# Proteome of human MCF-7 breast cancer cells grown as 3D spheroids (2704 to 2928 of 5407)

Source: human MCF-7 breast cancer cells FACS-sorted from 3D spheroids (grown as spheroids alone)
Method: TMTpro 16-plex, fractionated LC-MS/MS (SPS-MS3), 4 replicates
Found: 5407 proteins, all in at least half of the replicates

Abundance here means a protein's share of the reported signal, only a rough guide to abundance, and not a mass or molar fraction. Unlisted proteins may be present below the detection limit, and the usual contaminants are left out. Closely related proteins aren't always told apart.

2704. TUFT1, Tuftelin [Q9NNX1]  62 ppm
2705. POF1B, Protein POF1B [Q8WVV4]  62 ppm
2706. VCPIP1, Deubiquitinating protein VCPIP1 [Q96JH7]  61 ppm
2707. UBQLN1, Ubiquilin-1 [Q9UMX0]  61 ppm, found in 3 of 4
2708. DCP1A, mRNA-decapping enzyme 1A [Q9NPI6]  61 ppm
2709. UBA3, NEDD8-activating enzyme E1 catalytic subunit [Q8TBC4]  61 ppm
2710. CIAO2A, Cytosolic iron-sulfur assembly component 2A [Q9H5X1]  61 ppm
2711. COPS8, COP9 signalosome complex subunit 8 [Q99627]  61 ppm
2712. LYRM4, LYR motif-containing protein 4 [Q9HD34]  61 ppm
2713. SRCAP, Helicase SRCAP [Q6ZRS2]  61 ppm
2714. EXOC2, Exocyst complex component 2 [Q96KP1]  61 ppm
2715. PCBD1, Pterin-4-alpha-carbinolamine dehydratase [P61457]  61 ppm
2716. ANKRD52, Serine/threonine-protein phosphatase 6 regulatory ankyrin repeat subunit C [Q8NB46]  61 ppm, found in 3 of 4
2717. MRPS30, Large ribosomal subunit protein mL65 [Q9NP92]  61 ppm, found in 3 of 4
2718. H1-10, Histone H1.10 [Q92522]  61 ppm
2719. PTPRJ, Receptor-type tyrosine-protein phosphatase eta [Q12913]  61 ppm, found in 3 of 4
2720. SHROOM2, Protein Shroom2 [Q13796]  61 ppm, found in 3 of 4
2721. COG8, Conserved oligomeric Golgi complex subunit 8 [Q96MW5]  61 ppm
2722. VANGL1, Vang-like protein 1 [Q8TAA9]  61 ppm
2723. DTX3L, E3 ubiquitin-protein ligase DTX3L [Q8TDB6]  61 ppm
2724. MRPL3, Large ribosomal subunit protein uL3m [P09001]  61 ppm
2725. FAM83G, Protein FAM83G [A6ND36]  61 ppm, found in 3 of 4
2726. PCNP, PEST proteolytic signal-containing nuclear protein [Q8WW12]  61 ppm
2727. HYPK, Huntingtin-interacting protein K [Q9NX55]  61 ppm, found in 3 of 4
2728. LIMCH1, LIM and calponin homology domains-containing protein 1 [Q9UPQ0]  61 ppm
2729. FRA10AC1, Protein FRA10AC1 [Q70Z53]  60 ppm
2730. PHACTR2, Phosphatase and actin regulator 2 [O75167]  60 ppm, found in 3 of 4
2731. PLRG1, Pleiotropic regulator 1 [O43660]  60 ppm
2732. PTP4A1, Protein tyrosine phosphatase type IVA 1 [Q93096]  60 ppm
2733. ASCC2, Activating signal cointegrator 1 complex subunit 2 [Q9H1I8]  60 ppm
2734. SYTL1, Synaptotagmin-like protein 1 [Q8IYJ3]  60 ppm
2735. TUBA4A, Tubulin alpha-4A chain [P68366]  60 ppm
2736. GABARAP, Gamma-aminobutyric acid receptor-associated protein [O95166]  60 ppm
2737. TBL1X, F-box-like/WD repeat-containing protein TBL1X [O60907]  60 ppm, found in 3 of 4
2738. PTPN2, Tyrosine-protein phosphatase non-receptor type 2 [P17706]  60 ppm
2739. OSBPL10, Oxysterol-binding protein-related protein 10 [Q9BXB5]  60 ppm
2740. RRS1, Ribosome biogenesis regulatory protein homolog [Q15050]  60 ppm
2741. TNK1, Non-receptor tyrosine-protein kinase TNK1 [Q13470]  60 ppm, found in 3 of 4
2742. RAB25, Ras-related protein Rab-25 [P57735]  60 ppm
2743. TPMT, Thiopurine S-methyltransferase [P51580]  60 ppm
2744. MIER1, Mesoderm induction early response protein 1 [Q8N108]  60 ppm
2745. STK11IP, Serine/threonine-protein kinase 11-interacting protein [Q8N1F8]  60 ppm
2746. MCM3AP, Germinal-center associated nuclear protein [O60318]  60 ppm
2747. AFG2B, ATPase family gene 2 protein homolog B [Q9BVQ7]  60 ppm
2748. MRPL24, Large ribosomal subunit protein uL24m [Q96A35]  60 ppm
2749. IPO13, Importin-13 [O94829]  60 ppm
2750. CACTIN, Splicing factor Cactin [Q8WUQ7]  60 ppm
2751. MAPK7, Mitogen-activated protein kinase 7 [Q13164]  60 ppm
2752. PRPF38A, Pre-mRNA-splicing factor 38A [Q8NAV1]  59 ppm
2753. MCRIP1, Mapk-regulated corepressor-interacting protein 1 [C9JLW8]  59 ppm, found in 3 of 4
2754. LZTS2, Leucine zipper putative tumor suppressor 2 [Q9BRK4]  59 ppm
2755. SUPV3L1, ATP-dependent RNA helicase SUPV3L1, mitochondrial [Q8IYB8]  59 ppm
2756. UBE2R2, Ubiquitin-conjugating enzyme E2 R2 [Q712K3]  59 ppm
2757. GFAP, Glial fibrillary acidic protein [K7EPI4]  59 ppm
2758. RAB13, Ras-related protein Rab-13 [P51153]  59 ppm
2759. MICAL1, [F-actin]-monooxygenase MICAL1 [Q8TDZ2]  59 ppm
2760. PCM1, Pericentriolar material 1 protein [Q15154]  59 ppm
2761. HECTD3, E3 ubiquitin-protein ligase HECTD3 [Q5T447]  59 ppm
2762. PPP1R18, Phostensin [Q6NYC8]  59 ppm
2763. BIRC2, Baculoviral IAP repeat-containing protein 2 [Q13490]  59 ppm
2764. FAM98A, Protein FAM98A [Q8NCA5]  59 ppm
2765. PTGES3, Prostaglandin E synthase 3 [Q15185]  59 ppm
2766. SNRPGP15, Putative small nuclear ribonucleoprotein G-like protein 15 [A8MWD9]  59 ppm, found in 3 of 4
2767. CROT, Peroxisomal carnitine O-octanoyltransferase [Q9UKG9]  59 ppm
2768. LAMTOR1, Ragulator complex protein LAMTOR1 [Q6IAA8]  59 ppm
2769. GCSH, Glycine cleavage system H protein, mitochondrial [P23434]  59 ppm
2770. DSTN, Destrin [P60981]  59 ppm
2771. PLXNA1, Plexin-A1 [Q9UIW2]  59 ppm, found in 3 of 4
2772. MRPL39, Large ribosomal subunit protein mL39 [Q9NYK5]  59 ppm
2773. RRP7A, Ribosomal RNA-processing protein 7 homolog A [Q9Y3A4]  59 ppm
2774. TANC2, Protein TANC2 [Q9HCD6]  59 ppm
2775. UCKL1, Uridine-cytidine kinase-like 1 [Q9NWZ5]  59 ppm
2776. SH3BP2, SH3 domain-binding protein 2 [P78314]  59 ppm
2777. SP100, Nuclear autoantigen Sp-100 [P23497]  59 ppm
2778. ATG2A, Autophagy-related protein 2 homolog A [Q2TAZ0]  59 ppm
2779. COPS7B, COP9 signalosome complex subunit 7b [Q9H9Q2]  59 ppm
2780. YARS2, Tyrosine--tRNA ligase, mitochondrial [Q9Y2Z4]  59 ppm
2781. NKTR, NK-tumor recognition protein [P30414]  59 ppm
2782. LAMB2, Laminin subunit beta-2 [P55268]  59 ppm
2783. DPP9, Dipeptidyl peptidase 9 [Q86TI2]  59 ppm
2784. FAH, Fumarylacetoacetase [P16930]  58 ppm
2785. ZMYM3, Zinc finger MYM-type protein 3 [Q14202]  58 ppm
2786. SRBD1, S1 RNA-binding domain-containing protein 1 [Q8N5C6]  58 ppm, found in 3 of 4
2787. TLE5, TLE family member 5 [Q08117]  58 ppm
2788. CHN1, N-chimaerin [P15882]  58 ppm, found in 3 of 4
2789. NUDT16, U8 snoRNA-decapping enzyme [Q96DE0]  58 ppm
2790. CNOT9, CCR4-NOT transcription complex subunit 9 [Q92600]  58 ppm
2791. GALNT10, Polypeptide N-acetylgalactosaminyltransferase 10 [Q86SR1]  58 ppm, found in 3 of 4
2792. DLGAP4, Disks large-associated protein 4 [Q9Y2H0]  58 ppm
2793. PGRMC2, Membrane-associated progesterone receptor component 2 [O15173]  58 ppm
2794. MTX2, Metaxin-2 [O75431]  58 ppm
2795. PLCG2, 1-phosphatidylinositol 4,5-bisphosphate phosphodiesterase gamma-2 [P16885]  58 ppm, found in 3 of 4
2796. ATP6V1H, V-type proton ATPase subunit H [Q9UI12]  58 ppm
2797. NOL9, Polynucleotide 5'-hydroxyl-kinase NOL9 [Q5SY16]  58 ppm
2798. MAP1LC3B2, Microtubule-associated protein 1 light chain 3 beta 2 [A6NCE7]  58 ppm
2799. PTPRS, Receptor-type tyrosine-protein phosphatase S [Q13332]  58 ppm, found in 3 of 4
2800. PLEKHA7, Pleckstrin homology domain-containing family A member 7 [Q6IQ23]  58 ppm, found in 3 of 4
2801. IKBIP, Inhibitor of nuclear factor kappa-B kinase-interacting protein [Q70UQ0]  58 ppm
2802. PTPN6, Tyrosine-protein phosphatase non-receptor type 6 [P29350]  58 ppm
2803. LYRM1, LYR motif-containing protein 1 [O43325]  57 ppm, found in 3 of 4
2804. GOLPH3L, Golgi phosphoprotein 3-like [Q9H4A5]  57 ppm
2805. PCP4, Calmodulin regulator protein PCP4 [P48539]  57 ppm
2806. DPH5, Diphthine methyl ester synthase [Q9H2P9]  57 ppm
2807. RAPGEF1, Rap guanine nucleotide exchange factor 1 [Q13905]  57 ppm, found in 3 of 4
2808. ACAP2, Arf-GAP with coiled-coil, ANK repeat and PH domain-containing protein 2 [Q15057]  57 ppm
2809. MLYCD, Malonyl-CoA decarboxylase, mitochondrial [O95822]  57 ppm
2810. MEMO1, Protein MEMO1 [Q9Y316]  57 ppm
2811. PHF10, PHD finger protein 10 [Q8WUB8]  57 ppm
2812. IMPA2, Inositol monophosphatase 2 [O14732]  57 ppm
2813. WDR18, WD repeat-containing protein 18 [Q9BV38]  57 ppm
2814. PIKFYVE, 1-phosphatidylinositol 3-phosphate 5-kinase [Q9Y2I7]  57 ppm, found in 3 of 4
2815. MROH1, Maestro heat-like repeat-containing protein family member 1 [Q8NDA8]  57 ppm
2816. CPOX, Oxygen-dependent coproporphyrinogen-III oxidase, mitochondrial [P36551]  57 ppm
2817. NOS1AP, Carboxyl-terminal PDZ ligand of neuronal nitric oxide synthase protein [O75052]  57 ppm, found in 3 of 4
2818. JPT1, Jupiter microtubule associated homolog 1 [Q9UK76]  57 ppm
2819. POLE3, DNA polymerase epsilon subunit 3 [Q9NRF9]  57 ppm
2820. VPS52, Vacuolar protein sorting-associated protein 52 homolog [Q8N1B4]  57 ppm
2821. DUS3L, tRNA-dihydrouridine(47) synthase [NAD(P)(+)]-like [Q96G46]  57 ppm
2822. ARL2, ADP-ribosylation factor-like protein 2 [P36404]  57 ppm
2823. PROSER2, Proline and serine-rich protein 2 [Q86WR7]  57 ppm
2824. PRTFDC1, Phosphoribosyltransferase domain-containing protein 1 [Q9NRG1]  57 ppm, found in 3 of 4
2825. TLE3, Transducin-like enhancer protein 3 [Q04726]  57 ppm, found in 3 of 4
2826. MTPN, Myotrophin [P58546]  57 ppm
2827. GPATCH1, G patch domain-containing protein 1 [Q9BRR8]  56 ppm
2828. GOPC, Golgi-associated PDZ and coiled-coil motif-containing protein [Q9HD26]  56 ppm
2829. RABL3, Rab-like protein 3 [Q5HYI8]  56 ppm
2830. BRD8, Bromodomain-containing protein 8 [Q9H0E9]  56 ppm
2831. CHMP4B, Charged multivesicular body protein 4b [Q9H444]  56 ppm
2832. TUT7, Terminal uridylyltransferase 7 [Q5VYS8]  56 ppm
2833. ABI2, Abl interactor 2 [Q9NYB9]  56 ppm
2834. CCS, Copper chaperone for superoxide dismutase [O14618]  56 ppm
2835. RGPD5, RANBP2-like and GRIP domain-containing protein 5/6 [Q99666]  56 ppm, found in 3 of 4
2836. DAXX, Death domain-associated protein 6 [Q9UER7]  56 ppm
2837. FUCA1, Tissue alpha-L-fucosidase [P04066]  56 ppm
2838. UVRAG, UV radiation resistance-associated gene protein [Q9P2Y5]  56 ppm, found in 3 of 4
2839. CDC42EP1, Cdc42 effector protein 1 [Q00587]  56 ppm
2840. LSM12, Protein LSM12 [Q3MHD2]  56 ppm
2841. TERF2, Telomeric repeat-binding factor 2 [Q15554]  56 ppm
2842. ATP6V0A1, V-type proton ATPase 116 kDa subunit a 1 [Q93050]  56 ppm
2843. BCL7C, B-cell CLL/lymphoma 7 protein family member C [Q8WUZ0]  56 ppm
2844. DDX50, ATP-dependent RNA helicase DDX50 [Q9BQ39]  55 ppm
2845. CCDC174, Coiled-coil domain-containing protein 174 [Q6PII3]  55 ppm
2846. AARSD1, Alanyl-tRNA editing protein Aarsd1 [Q9BTE6]  55 ppm
2847. SULT2B1, Sulfotransferase 2B1 [O00204]  55 ppm
2848. ATG4B, Cysteine protease ATG4B [Q9Y4P1]  55 ppm
2849. NUCB1, Nucleobindin-1 [Q02818]  55 ppm
2850. NCOA7, Nuclear receptor coactivator 7 [Q8NI08]  55 ppm
2851. ZNF232, Zinc finger protein 232 [Q9UNY5]  55 ppm, found in 3 of 4
2852. ICE2, Little elongation complex subunit 2 [Q659A1]  55 ppm, found in 3 of 4
2853. TDRKH, Tudor and KH domain-containing protein [Q9Y2W6]  55 ppm, found in 3 of 4
2854. GMPR2, GMP reductase 2 [Q9P2T1]  55 ppm
2855. ATP5F1E, ATP synthase F(1) complex subunit epsilon, mitochondrial [P56381]  55 ppm
2856. GABPA, GA-binding protein alpha chain [Q06546]  55 ppm
2857. PSMB9, Proteasome subunit beta type-9 [P28065]  55 ppm
2858. UEVLD, Ubiquitin-conjugating enzyme E2 variant 3 [Q8IX04]  55 ppm
2859. NFIB, Nuclear factor 1 B-type [O00712]  55 ppm, found in 3 of 4
2860. NOSIP, Nitric oxide synthase-interacting protein [Q9Y314]  55 ppm
2861. KIF3B, Kinesin-like protein KIF3B [O15066]  55 ppm
2862. OSTF1, Osteoclast-stimulating factor 1 [Q92882]  55 ppm
2863. MAP4K5, Mitogen-activated protein kinase kinase kinase kinase 5 [Q9Y4K4]  55 ppm
2864. DOCK9, Dedicator of cytokinesis protein 9 [Q9BZ29]  55 ppm
2865. EXOC3, Exocyst complex component 3 [O60645]  55 ppm
2866. BPNT2, Golgi-resident adenosine 3',5'-bisphosphate 3'-phosphatase [Q9NX62]  55 ppm
2867. KDM2A, Lysine-specific demethylase 2A [Q9Y2K7]  55 ppm
2868. MICAL3, [F-actin]-monooxygenase MICAL3 [Q7RTP6]  54 ppm
2869. USP11, Ubiquitin carboxyl-terminal hydrolase 11 [P51784]  54 ppm
2870. TOM1L2, TOM1-like protein 2 [Q6ZVM7]  54 ppm
2871. GSK3B, Glycogen synthase kinase-3 beta [P49841]  54 ppm
2872. SHC1, SHC-transforming protein 1 [P29353]  54 ppm
2873. POP4, Ribonuclease P protein subunit p29 [O95707]  54 ppm
2874. NUDT9, ADP-ribose pyrophosphatase, mitochondrial [Q9BW91]  54 ppm
2875. NDRG3, Protein NDRG3 [Q9UGV2]  54 ppm
2876. JAK1, Tyrosine-protein kinase JAK1 [P23458]  54 ppm, found in 3 of 4
2877. PIK3C2A, Phosphatidylinositol 4-phosphate 3-kinase C2 domain-containing subunit alpha [O00443]  54 ppm
2878. FKBPL, FK506-binding protein-like [Q9UIM3]  54 ppm
2879. PSMB6, Proteasome subunit beta type-6 [P28072]  54 ppm
2880. CDC23, Cell division cycle protein 23 homolog [Q9UJX2]  54 ppm
2881. LPIN2, Phosphatidate phosphatase LPIN2 [Q92539]  54 ppm, found in 3 of 4
2882. TTC27, Tetratricopeptide repeat protein 27 [Q6P3X3]  54 ppm
2883. GRPEL1, GrpE protein homolog 1, mitochondrial [Q9HAV7]  54 ppm
2884. TIMM9, Mitochondrial import inner membrane translocase subunit Tim9 [Q9Y5J7]  54 ppm, found in 3 of 4
2885. NDUFAF2, NADH dehydrogenase [ubiquinone] 1 alpha subcomplex assembly factor 2 [Q8N183]  54 ppm
2886. PHYH, Phytanoyl-CoA dioxygenase, peroxisomal [O14832]  54 ppm
2887. NDUFA6, NADH dehydrogenase [ubiquinone] 1 alpha subcomplex subunit 6 [P56556]  54 ppm
2888. RGS10, Regulator of G-protein signaling 10 [O43665]  54 ppm
2889. KIF2C, Kinesin-like protein KIF2C [Q99661]  54 ppm
2890. YEATS2, YEATS domain-containing protein 2 [Q9ULM3]  54 ppm
2891. ACSF3, Malonate--CoA ligase ACSF3, mitochondrial [Q4G176]  54 ppm
2892. PLXNB2, Plexin-B2 [O15031]  54 ppm
2893. NAGA, Alpha-N-acetylgalactosaminidase [P17050]  54 ppm
2894. NOM1, Nucleolar MIF4G domain-containing protein 1 [Q5C9Z4]  54 ppm, found in 3 of 4
2895. A6NIL9  54 ppm, found in 3 of 4
2896. ZMYM4, Zinc finger MYM-type protein 4 [Q5VZL5]  53 ppm
2897. TTK, Dual specificity protein kinase TTK [P33981]  53 ppm
2898. NOC3L, Nucleolar complex protein 3 homolog [Q8WTT2]  53 ppm
2899. APTX, Aprataxin [Q7Z2E3]  53 ppm, found in 3 of 4
2900. FHIP1B, FHF complex subunit HOOK-interacting protein 1B [Q8N612]  53 ppm
2901. MAPKAPK3, MAP kinase-activated protein kinase 3 [Q16644]  53 ppm
2902. ARHGAP21, Rho GTPase-activating protein 21 [Q5T5U3]  53 ppm
2903. POTEKP, Putative beta-actin-like protein 3 [Q9BYX7]  53 ppm, found in 3 of 4
2904. TDG, G/T mismatch-specific thymine DNA glycosylase [Q13569]  53 ppm, found in 3 of 4
2905. BAG2, BAG family molecular chaperone regulator 2 [O95816]  53 ppm
2906. NUDT14, Uridine diphosphate glucose pyrophosphatase NUDT14 [O95848]  53 ppm
2907. PHLDB3, Pleckstrin homology-like domain family B member 3 [Q6NSJ2]  53 ppm, found in 3 of 4
2908. ITGA6, Integrin alpha-6 [P23229]  53 ppm
2909. TEX10, Testis-expressed protein 10 [Q9NXF1]  53 ppm
2910. HPF1, Histone PARylation factor 1 [Q9NWY4]  53 ppm
2911. YTHDC2, 3'-5' RNA helicase YTHDC2 [Q9H6S0]  53 ppm
2912. TAX1BP3, Tax1-binding protein 3 [O14907]  53 ppm
2913. GPATCH8, G patch domain-containing protein 8 [Q9UKJ3]  53 ppm
2914. TBCD, Tubulin-specific chaperone D [Q9BTW9]  53 ppm
2915. RABGEF1, Rab5 GDP/GTP exchange factor [Q9UJ41]  53 ppm
2916. LMAN2, Vesicular integral-membrane protein VIP36 [Q12907]  53 ppm
2917. PPAN, Suppressor of SWI4 1 homolog [Q9NQ55]  53 ppm
2918. ITPK1, Inositol-tetrakisphosphate 1-kinase [Q13572]  53 ppm
2919. GMPPA, Mannose-1-phosphate guanylyltransferase regulatory subunit alpha [Q96IJ6]  53 ppm
2920. VPS8, Vacuolar protein sorting-associated protein 8 homolog [Q8N3P4]  53 ppm, found in 3 of 4
2921. PPIH, Peptidyl-prolyl cis-trans isomerase H [O43447]  53 ppm
2922. NCOA2, Nuclear receptor coactivator 2 [Q15596]  53 ppm
2923. LYAR, Cell growth-regulating nucleolar protein [Q9NX58]  53 ppm
2924. E9PSI1, Transmembrane 9 superfamily member  53 ppm
2925. XYLB, Xylulose kinase [O75191]  52 ppm
2926. JOSD2, Josephin-2 [Q8TAC2]  52 ppm, found in 3 of 4
2927. ZFYVE1, Zinc finger FYVE domain-containing protein 1 [Q9HBF4]  52 ppm
2928. PSMB2, Proteasome subunit beta type-2 [P49721]  52 ppm